**EGY2, Probable zinc metalloprotease EGY2, chloroplastic, Arabidopsis thaliana [Q9FFK3]**

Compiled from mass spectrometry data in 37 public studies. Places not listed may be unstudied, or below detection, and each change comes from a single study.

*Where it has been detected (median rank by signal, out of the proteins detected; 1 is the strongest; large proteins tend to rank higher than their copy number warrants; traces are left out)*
- leaf; rank 890 of 2900 (6 studies, 440 to 1700)
- leaf epidermis (Arabidopsis thaliana with Fusarium graminearum); rank 1100 of 3600 (1 study)
- whole plant; rank 1300 of 4500 (4 studies, 740 to 4100)
- leaf epidermis; rank 1400 of 3700 (1 study)
- seedling (Arabidopsis thaliana with Actinacidiphila bryophytorum); rank 1300 of 2400 (1 study)
- seedling (Arabidopsis thaliana with Actinacidiphila cocklensis); rank 1300 of 2400 (1 study)
- seedling; rank 1800 of 4100 (10 studies, middle half 1300 to 2200)
- seed; rank 2400 of 7800 (1 study)
- rosette; rank 1900 of 4600 (2 studies, 1300 to 2600)
- shoot; rank 2300 of 5200 (4 studies, 1400 to 3200)

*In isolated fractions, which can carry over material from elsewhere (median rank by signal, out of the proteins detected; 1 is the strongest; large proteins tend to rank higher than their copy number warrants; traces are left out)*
- leaf, thylakoid BN-PAGE band 1; rank 73 of 460 (1 study)
- thylakoid, stroma lamellae; rank 77 of 410 (1 study)
- leaf, thylakoid BN-PAGE band 2; rank 89 of 440 (1 study)
- shoot, thylakoids; rank 220 of 2600 (1 study)
- chloroplasts; rank 310 of 3700 (1 study)
- leaf, chloroplasts; rank 250 of 1400 (1 study)
- leaf, thylakoid membranes; rank 270 of 1100 (3 studies, 130 to 300)
- seed, polysomes; rank 1700 of 6400 (1 study)

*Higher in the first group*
- 72 h white light vs 0 h (etiolated) — whole seedlings of Arabidopsis thaliana Col-0 grown 3 days in the dark — 4.1-fold (n=3)
- 96 h white light vs 0 h (etiolated) — whole seedlings of Arabidopsis thaliana Col-0 grown 3 days in the dark — 3.9-fold (n=3)

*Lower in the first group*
- 8 h high light vs normal light — leaves of 5-week-old Arabidopsis thaliana Col-0 plants — 1.5-fold (n=4)
- gun1-101 clpc1 double mutant (20 days) vs wild type (11 days) — seedlings of Arabidopsis thaliana Col-0 — 1.8-fold (n=3)
- lincomycin vs untreated, in Col-0 — 6-day-old Arabidopsis thaliana Col-0 seedlings — 7.2-fold (n=3)
- nitrogen starvation vs control with nitrogen — Arabidopsis thaliana Col-0 plants — quantified only in control (n=4)

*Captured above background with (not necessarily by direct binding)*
- SWP73A-YFP pull-down vs YFP-only control — anti-GFP pull-downs from three-week-old Arabidopsis thaliana plants — 3.1-fold (n=6)
- SWP73B-YFP pull-down vs YFP-only control — anti-GFP pull-downs from three-week-old Arabidopsis thaliana plants — 2.7-fold (n=6)